== Rattus norvegicus Sterol O-acyltransferase 1 (Soat1) ==

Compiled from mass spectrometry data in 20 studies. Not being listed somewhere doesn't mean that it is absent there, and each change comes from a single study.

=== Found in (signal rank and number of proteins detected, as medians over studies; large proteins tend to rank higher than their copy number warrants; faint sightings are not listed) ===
NR8383 cells [#870 of 3700 (2 studies, 680 to 1100)]
INS-1 cells [#1200 of 5000 (1 study)]
INS-1E cells [#1800 of 10000 (1 study)]
NR8383 macrophages [#900 of 1300 (1 study)]
astrocytes [#1600 of 3700 (1 study)]
RCS cells [#1800 of 3400 (1 study)]
cardiac fibroblasts [#1600 of 2800 (1 study)]
cardiomyocytes [#1700 of 3000 (1 study)]
oligodendrocyte precursor cells [#2100 of 3400 (1 study)]
INS-1 832/13 cells [#2100 of 3200 (1 study)]
bone marrow mesenchymal stromal cells [#3300 of 7300 (1 study)]
R28 cells [#2600 of 4200 (1 study)]
Sertoli cells [#2800 of 4400 (1 study)]
neurointermediate lobe of pituitary [#4700 of 7300 (2 studies, 4300 to 5100)]

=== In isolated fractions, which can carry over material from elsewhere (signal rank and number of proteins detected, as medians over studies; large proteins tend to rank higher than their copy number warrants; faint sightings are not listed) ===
INS-1E cells, membranes [#700 of 9300 (1 study)]
L6 myoblasts, membranes [#720 of 6200 (1 study)]
INS-1E cells, nucleus [#2300 of 9300 (1 study)]

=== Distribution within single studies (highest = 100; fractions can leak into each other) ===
fractions of INS-1E cells: membranes 100, whole 31, nucleus 25

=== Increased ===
hippocampus of 8.5-month-old male rats; NHE6 knockout vs wild type: 1.3-fold (n=7)
lung tissue of rats; 6 h after oleic acid vs before treatment: 1.5-fold (n=3)
lung tissue of rats; 24 h after oleic acid vs before treatment: 1.6-fold (n=3)

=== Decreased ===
rat INS-1E insulinoma cells; thapsigargin 200 nM (24 h) vs untreated: 1.4-fold (n=2)
membrane-enriched fraction of rat L6 myoblast cell line differentiated into myotubes; 1 day of differentiation vs undifferentiated myoblasts: 1.4-fold (n=3)
membrane-enriched fraction of rat L6 myoblast cell line differentiated into myotubes; 3 days of differentiation vs undifferentiated myoblasts: 2-fold (n=3)
membrane-enriched fraction of rat L6 myoblast cell line differentiated into myotubes; 7-day myotubes vs undifferentiated myoblasts: 2.6-fold (n=3)
rat RCS chondrosarcoma cells; Torin1 vs untreated, wild type: 1.7-fold (n=4)

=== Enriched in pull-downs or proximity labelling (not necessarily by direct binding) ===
streptavidin pull-downs of pacSph-labelled sphingolipid-protein complexes from Sgpl1-knockout rat Ins1E cells; UV crosslinking vs no UV, after pacSph labelling: 3.5-fold (n=4, technical repeats)

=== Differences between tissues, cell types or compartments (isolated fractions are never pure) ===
Rattus norvegicus INS-1E cells; membrane fraction vs total lysate: 2.6-fold higher (n=3)